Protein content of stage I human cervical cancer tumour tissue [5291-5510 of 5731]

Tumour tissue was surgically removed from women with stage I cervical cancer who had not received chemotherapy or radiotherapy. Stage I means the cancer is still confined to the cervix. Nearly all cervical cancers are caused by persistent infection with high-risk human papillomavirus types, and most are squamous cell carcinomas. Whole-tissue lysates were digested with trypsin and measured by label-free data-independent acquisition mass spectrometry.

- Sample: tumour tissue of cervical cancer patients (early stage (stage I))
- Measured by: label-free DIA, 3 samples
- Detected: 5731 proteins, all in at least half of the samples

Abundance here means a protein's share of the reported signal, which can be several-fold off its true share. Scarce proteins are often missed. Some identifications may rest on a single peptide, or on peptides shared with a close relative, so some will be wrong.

5291. RNF121 (E3 ubiquitin ligase RNF121); 5.2 ppm, seen in 2 of 3
5292. F9 (Coagulation factor IX); 5.2 ppm, seen in 2 of 3
5293. TAF6 (Transcription initiation factor TFIID subunit 6); 5.2 ppm
5294. SSBP3 (Single-stranded DNA-binding protein 3); 5.2 ppm
5295. IVNS1ABP (Influenza virus NS1A-binding protein); 5.2 ppm, seen in 2 of 3
5296. SAP130 (Histone deacetylase complex subunit SAP130); 5.2 ppm, seen in 2 of 3
5297. ZNF787 (Zinc finger protein 787); 5.2 ppm, seen in 2 of 3
5298. GMEB1 (Glucocorticoid modulatory element-binding protein 1); 5.2 ppm
5299. COQ6 (Ubiquinone biosynthesis monooxygenase COQ6, mitochondrial); 5.2 ppm, seen in 2 of 3
5300. HSD17B7 (3-keto-steroid reductase/17-beta-hydroxysteroid dehydrogenase 7); 5.2 ppm
5301. TOR4A (Torsin-4A); 5.2 ppm
5302. MORC2 (ATPase MORC2); 5.2 ppm, seen in 2 of 3
5303. SEC22A (Vesicle-trafficking protein SEC22a); 5.2 ppm, seen in 2 of 3
5304. TNIP1 (TNFAIP3-interacting protein 1); 5.2 ppm
5305. RB1 (Retinoblastoma-associated protein); 5.1 ppm, seen in 2 of 3
5306. CLCC1 (Chloride channel CLIC-like protein 1); 5.1 ppm, seen in 2 of 3
5307. CDH11 (Cadherin-11); 5.1 ppm, seen in 2 of 3
5308. PSTPIP2 (Proline-serine-threonine phosphatase-interacting protein 2); 5.1 ppm
5309. LSM14B (Protein LSM14 homolog B); 5.1 ppm, seen in 2 of 3
5310. STAB1 (Stabilin-1); 5.1 ppm
5311. HPS3 (BLOC-2 complex member HPS3); 5.1 ppm, seen in 2 of 3
5312. KRR1 (KRR1 small subunit processome component homolog); 5.1 ppm, seen in 2 of 3
5313. YTHDF1 (YTH domain-containing family protein 1); 5.1 ppm
5314. LRWD1 (Leucine-rich repeat and WD repeat-containing protein 1); 5.1 ppm
5315. WAPL (Wings apart-like protein homolog); 5.1 ppm, seen in 2 of 3
5316. PEMT (Phosphatidylethanolamine N-methyltransferase); 5.1 ppm, seen in 2 of 3
5317. RAB22A (Ras-related protein Rab-22A); 5.1 ppm, seen in 2 of 3
5318. MOCS3 (Adenylyltransferase and sulfurtransferase MOCS3); 5 ppm
5319. DDX55 (ATP-dependent RNA helicase DDX55); 5 ppm, seen in 2 of 3
5320. UQCC1 (Ubiquinol-cytochrome c reductase complex assembly factor 1); 5 ppm, seen in 2 of 3
5321. CTDSPL2 (CTD small phosphatase-like protein 2); 5 ppm
5322. INO80 (Chromatin-remodeling ATPase INO80); 5 ppm, seen in 2 of 3
5323. SKAP2 (Src kinase-associated phosphoprotein 2); 5 ppm, seen in 2 of 3
5324. DDX56 (Probable ATP-dependent RNA helicase DDX56); 5 ppm
5325. ENSG00000155158; 5 ppm
5326. CDC27 (Cell division cycle protein 27 homolog); 5 ppm, seen in 2 of 3
5327. SERPINB12 (Serpin B12); 5 ppm, seen in 2 of 3
5328. PTPRE (Receptor-type tyrosine-protein phosphatase epsilon); 5 ppm, seen in 2 of 3
5329. TRRAP (Transformation/transcription domain-associated protein); 5 ppm
5330. OGFOD1 (Prolyl 3-hydroxylase OGFOD1); 5 ppm, seen in 2 of 3
5331. CEP131 (Centrosomal protein of 131 kDa); 4.9 ppm, seen in 2 of 3
5332. CALCOCO2 (Calcium-binding and coiled-coil domain-containing protein 2); 4.9 ppm
5333. ACOX3 (Peroxisomal acyl-coenzyme A oxidase 3); 4.9 ppm
5334. N4BP1 (NEDD4-binding protein 1); 4.9 ppm, seen in 2 of 3
5335. CMTR1 (Cap-specific mRNA (nucleoside-2'-O-)-methyltransferase 1); 4.9 ppm
5336. ENSG00000073169; 4.9 ppm
5337. DIAPH2 (Protein diaphanous homolog 2); 4.9 ppm
5338. RANBP9 (Ran-binding protein 9); 4.9 ppm, seen in 2 of 3
5339. MNAT1 (CDK-activating kinase assembly factor MAT1); 4.9 ppm, seen in 2 of 3
5340. GPALPP1 (GPALPP motifs-containing protein 1); 4.8 ppm, seen in 2 of 3
5341. EFR3A (Protein EFR3 homolog A); 4.8 ppm, seen in 2 of 3
5342. CHUK (Inhibitor of nuclear factor kappa-B kinase subunit alpha); 4.8 ppm
5343. NCDN (Neurochondrin); 4.8 ppm
5344. CIZ1 (Cip1-interacting zinc finger protein); 4.8 ppm
5345. CASKIN2 (Caskin-2); 4.8 ppm, seen in 2 of 3
5346. AJUBA (LIM domain-containing protein ajuba); 4.8 ppm, seen in 2 of 3
5347. RMND1 (Required for meiotic nuclear division protein 1 homolog); 4.7 ppm
5348. ANKLE2 (Ankyrin repeat and LEM domain-containing protein 2); 4.7 ppm, seen in 2 of 3
5349. TLR2 (Toll-like receptor 2); 4.7 ppm, seen in 2 of 3
5350. SLC9A6 (Sodium/hydrogen exchanger 6); 4.7 ppm
5351. GFER (FAD-linked sulfhydryl oxidase ALR); 4.7 ppm
5352. USP3 (Ubiquitin carboxyl-terminal hydrolase 3); 4.7 ppm
5353. CRTC2 (CREB-regulated transcription coactivator 2); 4.7 ppm, seen in 2 of 3
5354. MGAT2 (Alpha-1,6-mannosyl-glycoprotein 2-beta-N-acetylglucosaminyltransferase); 4.7 ppm
5355. ECSIT (Evolutionarily conserved signaling intermediate in Toll pathway, mitochondrial); 4.7 ppm, seen in 2 of 3
5356. SLC25A20 (Mitochondrial carnitine/acylcarnitine carrier protein); 4.7 ppm, seen in 2 of 3
5357. TSPAN15 (Tetraspanin-15); 4.7 ppm, seen in 2 of 3
5358. SORT1 (Sortilin); 4.7 ppm, seen in 2 of 3
5359. TNIP2 (TNFAIP3-interacting protein 2); 4.6 ppm
5360. BRD7 (Bromodomain-containing protein 7); 4.6 ppm, seen in 2 of 3
5361. RPP30 (Ribonuclease P protein subunit p30); 4.6 ppm
5362. ENGASE (Cytosolic endo-beta-N-acetylglucosaminidase); 4.6 ppm, seen in 2 of 3
5363. POMK (Protein O-mannose kinase); 4.6 ppm, seen in 2 of 3
5364. TAMM41 (Phosphatidate cytidylyltransferase, mitochondrial); 4.6 ppm, seen in 2 of 3
5365. PUM2 (Pumilio homolog 2); 4.6 ppm, seen in 2 of 3
5366. CEBPZ (CCAAT/enhancer-binding protein zeta); 4.6 ppm, seen in 2 of 3
5367. ERF (ETS domain-containing transcription factor ERF); 4.6 ppm, seen in 2 of 3
5368. GPR180 (Integral membrane protein GPR180); 4.6 ppm, seen in 2 of 3
5369. MEN1 (Menin); 4.5 ppm, seen in 2 of 3
5370. CHCHD7 (Coiled-coil-helix-coiled-coil-helix domain-containing protein 7); 4.5 ppm, seen in 2 of 3
5371. DMAC2L (ATP synthase subunit s, mitochondrial); 4.5 ppm
5372. RAB43 (Ras-related protein Rab-43); 4.5 ppm, seen in 2 of 3
5373. VPS33B (Vacuolar protein sorting-associated protein 33B); 4.5 ppm
5374. TRMT1 (tRNA (guanine(26)-N(2))-dimethyltransferase); 4.5 ppm
5375. MAP3K4 (Mitogen-activated protein kinase kinase kinase 4); 4.5 ppm, seen in 2 of 3
5376. RANGRF (Ran guanine nucleotide release factor); 4.5 ppm, seen in 2 of 3
5377. TDRD7 (Tudor domain-containing protein 7); 4.5 ppm
5378. EXOC6B (Exocyst complex component 6B); 4.5 ppm
5379. PPHLN1 (Periphilin-1); 4.5 ppm, seen in 2 of 3
5380. EGLN1 (Egl nine homolog 1); 4.5 ppm, seen in 2 of 3
5381. ANGPTL2 (Angiopoietin-related protein 2); 4.5 ppm
5382. WFS1 (Wolframin); 4.4 ppm
5383. FRYL (Protein furry homolog-like); 4.4 ppm
5384. CCNB1 (G2/mitotic-specific cyclin-B1); 4.4 ppm, seen in 2 of 3
5385. EIF4G3 (Eukaryotic translation initiation factor 4 gamma 3); 4.4 ppm
5386. SETDB1 (Histone-lysine N-methyltransferase SETDB1); 4.4 ppm, seen in 2 of 3
5387. ASCC2 (Activating signal cointegrator 1 complex subunit 2); 4.4 ppm
5388. GAN (Gigaxonin); 4.4 ppm, seen in 2 of 3
5389. ZNRF2 (E3 ubiquitin-protein ligase ZNRF2); 4.4 ppm, seen in 2 of 3
5390. CARD6 (Caspase recruitment domain-containing protein 6); 4.4 ppm, seen in 2 of 3
5391. SDR39U1 (Epimerase family protein SDR39U1); 4.4 ppm
5392. RABGGTB (Geranylgeranyl transferase type-2 subunit beta); 4.4 ppm
5393. SERPINA5 (Plasma serine protease inhibitor); 4.3 ppm, seen in 2 of 3
5394. NLRX1 (NLR family member X1); 4.3 ppm
5395. ENSG00000130589; 4.3 ppm, seen in 2 of 3
5396. PPP2R1B (Serine/threonine-protein phosphatase 2A 65 kDa regulatory subunit A beta isoform); 4.3 ppm, seen in 2 of 3
5397. UTP6 (U3 small nucleolar RNA-associated protein 6 homolog); 4.3 ppm
5398. SEPTIN5 (Septin-5); 4.3 ppm, seen in 2 of 3
5399. PALMD (Palmdelphin); 4.3 ppm, seen in 2 of 3
5400. ARHGAP27 (Rho GTPase-activating protein 27); 4.3 ppm, seen in 2 of 3
5401. TMEM192 (Transmembrane protein 192); 4.3 ppm
5402. RAMAC (RNA guanine-N7 methyltransferase activating subunit); 4.2 ppm
5403. RUNX1 (Runt-related transcription factor 1); 4.2 ppm, seen in 2 of 3
5404. TMPRSS11D (Transmembrane protease serine 11D); 4.2 ppm, seen in 2 of 3
5405. USP47 (Ubiquitin carboxyl-terminal hydrolase 47); 4.2 ppm
5406. ANK1 (Ankyrin-1); 4.2 ppm, seen in 2 of 3
5407. DIPK2A (Divergent protein kinase domain 2A); 4.2 ppm
5408. GNA15 (Guanine nucleotide-binding protein subunit alpha-15); 4.2 ppm, seen in 2 of 3
5409. PTPRCAP (Protein tyrosine phosphatase receptor type C-associated protein); 4.2 ppm
5410. PRIM2 (DNA primase large subunit); 4.2 ppm, seen in 2 of 3
5411. FNBP4 (Formin-binding protein 4); 4.2 ppm
5412. CAPN7 (Calpain-7); 4.2 ppm
5413. MTMR6 (Phosphatidylinositol-3,5-bisphosphate 3-phosphatase MTMR6); 4.2 ppm, seen in 2 of 3
5414. MVB12A (Multivesicular body subunit 12A); 4.1 ppm, seen in 2 of 3
5415. MBOAT2 (Membrane-bound glycerophospholipid O-acyltransferase 2); 4.1 ppm, seen in 2 of 3
5416. NCOA7 (Nuclear receptor coactivator 7); 4.1 ppm, seen in 2 of 3
5417. SAMD9L (Sterile alpha motif domain-containing protein 9-like); 4.1 ppm
5418. TMX2 (Thioredoxin-related transmembrane protein 2); 4.1 ppm
5419. C3orf38 (Uncharacterized protein C3orf38); 4.1 ppm, seen in 2 of 3
5420. OGFOD3 (2-oxoglutarate and iron-dependent oxygenase domain-containing protein 3); 4.1 ppm
5421. NUB1 (NEDD8 ultimate buster 1); 4.1 ppm, seen in 2 of 3
5422. RRP1B (Ribosomal RNA processing protein 1 homolog B); 4.1 ppm, seen in 2 of 3
5423. PCLAF (PCNA-associated factor); 4.1 ppm, seen in 2 of 3
5424. HERC5 (E3 ISG15--protein ligase HERC5); 4 ppm, seen in 2 of 3
5425. ZAP70 (Tyrosine-protein kinase ZAP-70); 4 ppm, seen in 2 of 3
5426. HEATR5B (HEAT repeat-containing protein 5B); 4 ppm, seen in 2 of 3
5427. ARRB2 (Beta-arrestin-2); 4 ppm, seen in 2 of 3
5428. NADK (NAD kinase); 4 ppm, seen in 2 of 3
5429. PI4KB (Phosphatidylinositol 4-kinase beta); 4 ppm
5430. CDKN2AIPNL (CDKN2AIP N-terminal-like protein); 4 ppm
5431. OSGEPL1 (tRNA N6-adenosine threonylcarbamoyltransferase, mitochondrial); 4 ppm
5432. LRRC41 (Leucine-rich repeat-containing protein 41); 4 ppm
5433. FUT8 (Alpha-(1,6)-fucosyltransferase); 4 ppm, seen in 2 of 3
5434. MEAF6 (Chromatin modification-related protein MEAF6); 4 ppm, seen in 2 of 3
5435. INTS5 (Integrator complex subunit 5); 4 ppm
5436. CHKB (Choline/ethanolamine kinase); 4 ppm
5437. DENND4C (DENN domain-containing protein 4C); 4 ppm
5438. WNT5A (Protein Wnt-5a); 4 ppm
5439. FRRS1 (Ferric-chelate reductase 1); 3.9 ppm
5440. HEATR3 (HEAT repeat-containing protein 3); 3.9 ppm, seen in 2 of 3
5441. C19orf25 (UPF0449 protein C19orf25); 3.9 ppm, seen in 2 of 3
5442. RGPD2 (RANBP2-like and GRIP domain-containing protein 2); 3.9 ppm, seen in 2 of 3
5443. ZHX2 (Zinc fingers and homeoboxes protein 2); 3.8 ppm, seen in 2 of 3
5444. LARP4 (La-related protein 4); 3.8 ppm
5445. MED16 (Mediator of RNA polymerase II transcription subunit 16); 3.8 ppm, seen in 2 of 3
5446. CUX1 (Homeobox protein cut-like 1); 3.8 ppm
5447. PLAU (Urokinase-type plasminogen activator); 3.8 ppm
5448. YY1 (Transcriptional repressor protein YY1); 3.8 ppm, seen in 2 of 3
5449. ITPR2 (Inositol 1,4,5-trisphosphate-gated calcium channel ITPR2); 3.7 ppm
5450. NEU1 (Sialidase-1); 3.7 ppm, seen in 2 of 3
5451. ACOT8 (Acyl-coenzyme A thioesterase 8); 3.7 ppm, seen in 2 of 3
5452. SNIP1 (Smad nuclear-interacting protein 1); 3.7 ppm, seen in 2 of 3
5453. MPC1 (Mitochondrial pyruvate carrier 1); 3.7 ppm, seen in 2 of 3
5454. RICTOR (Rapamycin-insensitive companion of mTOR); 3.7 ppm, seen in 2 of 3
5455. FOXJ2 (Forkhead box protein J2); 3.7 ppm, seen in 2 of 3
5456. TRMT61B (tRNA (adenine(58)-N(1))-methyltransferase, mitochondrial); 3.7 ppm, seen in 2 of 3
5457. CARD19 (Caspase recruitment domain-containing protein 19); 3.7 ppm
5458. SLC2A3 (Solute carrier family 2, facilitated glucose transporter member 3); 3.7 ppm
5459. CALCRL (Calcitonin gene-related peptide type 1 receptor); 3.7 ppm
5460. PKN1 (Serine/threonine-protein kinase N1); 3.6 ppm
5461. MACROD2 (ADP-ribose glycohydrolase MACROD2); 3.6 ppm, seen in 2 of 3
5462. SLC35A3 (UDP-N-acetylglucosamine transporter); 3.6 ppm
5463. NCKIPSD (NCK-interacting protein with SH3 domain); 3.6 ppm
5464. PRORP (Mitochondrial ribonuclease P catalytic subunit); 3.6 ppm
5465. NEGR1 (Neuronal growth regulator 1); 3.6 ppm, seen in 2 of 3
5466. SCAI (Protein SCAI); 3.6 ppm
5467. MAP3K2 (Mitogen-activated protein kinase kinase kinase 2); 3.6 ppm, seen in 2 of 3
5468. FOXO1 (Forkhead box protein O1); 3.6 ppm, seen in 2 of 3
5469. HYCC1 (Hyccin); 3.6 ppm, seen in 2 of 3
5470. GTF2E1 (General transcription factor IIE subunit 1); 3.6 ppm, seen in 2 of 3
5471. MALT1 (Mucosa-associated lymphoid tissue lymphoma translocation protein 1); 3.6 ppm
5472. UBE2T (Ubiquitin-conjugating enzyme E2 T); 3.6 ppm, seen in 2 of 3
5473. P2RX4 (P2X purinoceptor 4); 3.6 ppm
5474. AP1G2 (AP-1 complex subunit gamma-like 2); 3.6 ppm, seen in 2 of 3
5475. UPP1 (Uridine phosphorylase 1); 3.5 ppm, seen in 2 of 3
5476. PALS1 (Protein PALS1); 3.5 ppm, seen in 2 of 3
5477. LONP2 (Lon protease homolog 2, peroxisomal); 3.5 ppm
5478. UBR5 (E3 ubiquitin-protein ligase UBR5); 3.4 ppm
5479. PEX13 (Peroxisomal membrane protein PEX13); 3.4 ppm, seen in 2 of 3
5480. POFUT2 (GDP-fucose protein O-fucosyltransferase 2); 3.4 ppm, seen in 2 of 3
5481. NR2C2 (Nuclear receptor subfamily 2 group C member 2); 3.4 ppm
5482. ITPRID2 (Protein ITPRID2); 3.4 ppm
5483. TRAPPC8 (Trafficking protein particle complex subunit 8); 3.4 ppm
5484. MRPS10 (Small ribosomal subunit protein uS10m); 3.4 ppm, seen in 2 of 3
5485. OTUD4 (OTU domain-containing protein 4); 3.4 ppm
5486. HACD4 (Very-long-chain (3R)-3-hydroxyacyl-CoA dehydratase 4); 3.4 ppm
5487. KLC3 (Kinesin light chain 3); 3.4 ppm, seen in 2 of 3
5488. PPFIBP2 (Liprin-beta-2); 3.4 ppm, seen in 2 of 3
5489. STX16 (Syntaxin-16); 3.3 ppm
5490. RALGAPA2 (Ral GTPase-activating protein subunit alpha-2); 3.3 ppm
5491. ZC3HC1 (Zinc finger C3HC-type protein 1); 3.3 ppm
5492. KCMF1 (E3 ubiquitin-protein ligase KCMF1); 3.3 ppm
5493. TTC9 (Tetratricopeptide repeat protein 9A); 3.3 ppm, seen in 2 of 3
5494. TTYH3 (Protein tweety homolog 3); 3.3 ppm, seen in 2 of 3
5495. NOC4L (Nucleolar complex protein 4 homolog); 3.3 ppm
5496. NISCH (Nischarin); 3.3 ppm
5497. ECT2 (Protein ECT2); 3.3 ppm, seen in 2 of 3
5498. RBM33 (RNA-binding protein 33); 3.3 ppm, seen in 2 of 3
5499. ITGA2B (Integrin alpha-IIb); 3.2 ppm, seen in 2 of 3
5500. SEPTIN1 (Septin-1); 3.2 ppm
5501. SGSH (N-sulphoglucosamine sulphohydrolase); 3.2 ppm
5502. MAP2K7 (Dual specificity mitogen-activated protein kinase kinase 7); 3.2 ppm, seen in 2 of 3
5503. LIMK2 (LIM domain kinase 2); 3.2 ppm, seen in 2 of 3
5504. KIFAP3 (Kinesin-associated protein 3); 3.2 ppm
5505. ORC4 (Origin recognition complex subunit 4); 3.2 ppm, seen in 2 of 3
5506. MFSD6 (Major facilitator superfamily domain-containing protein 6); 3.2 ppm, seen in 2 of 3
5507. CENPB (Major centromere autoantigen B); 3.2 ppm
5508. THEMIS2 (Protein THEMIS2); 3.2 ppm, seen in 2 of 3
5509. DPH2 (2-(3-amino-3-carboxypropyl)histidine synthase subunit 2); 3.2 ppm
5510. MIB1 (E3 ubiquitin-protein ligase MIB1); 3.2 ppm, seen in 2 of 3